**ZKSCAN5 (Zinc finger protein with KRAB and SCAN domains 5) in Homo sapiens**

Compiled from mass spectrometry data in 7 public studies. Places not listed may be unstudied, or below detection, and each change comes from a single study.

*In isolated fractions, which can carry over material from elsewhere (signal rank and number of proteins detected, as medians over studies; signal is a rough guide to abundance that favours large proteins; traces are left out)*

HEK293T cells, microsomes | rank 1600 of 5600 (1 study)

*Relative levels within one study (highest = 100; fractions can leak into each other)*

fractions of HEK293T cells: microsomes 100, whole 52, SEC61b-positive ER membrane vesicles 50

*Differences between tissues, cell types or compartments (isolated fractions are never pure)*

microsomes vs cell lysate [human HEK293T cells expressing cleavable epitope-tagged SEC61b]: 1.9× higher (n=3)

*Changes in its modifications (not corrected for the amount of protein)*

S335 phosphorylation (Q9Y2L8): 10% serum (10 min) vs untreated [human ML-1 cells]: 4.1× lower (n=4)
S335 phosphorylation (Q9Y2L8): vvDD-IL2 vaccinia virus infection vs mock [human PANC-1 pancreatic carcinoma cells]: 1.5× lower (n=4)
S335 phosphorylation (Q9Y2L8): copanlisib (24 h) vs vehicle control (24 h) [human pancreatic ductal adenocarcinoma cells]: 2.1× lower (n=3)
S335 phosphorylation (Q9Y2L8): copanlisib plus subasumstat (24 h) vs vehicle control (24 h) [human pancreatic ductal adenocarcinoma cells]: 1.8× lower (n=3)
S335 phosphorylation (Q9Y2L8): DYRK1A(WT)-SFB overexpression vs parental [human RPE-1 retinal pigment epithelial cells]: 1.8× lower (n=4)
S335 phosphorylation (Q9Y2L8): kinase-dead DYRK1A(K188R)-SFB vs wild-type DYRK1A-SFB overexpression [human RPE-1 retinal pigment epithelial cells]: 2.2× higher (n=4)
S335 phosphorylation (Q9Y2L8): 8 days vs 0 min of differentiation [human pluripotent stem cells differentiating into cerebral organoids]: 1.6× lower (n=4)
S335 phosphorylation (Q9Y2L8): LB-100 (4 µM, 12 h) vs untreated [human SW-480 colorectal adenocarcinoma cells]: 1.5× lower (n=4)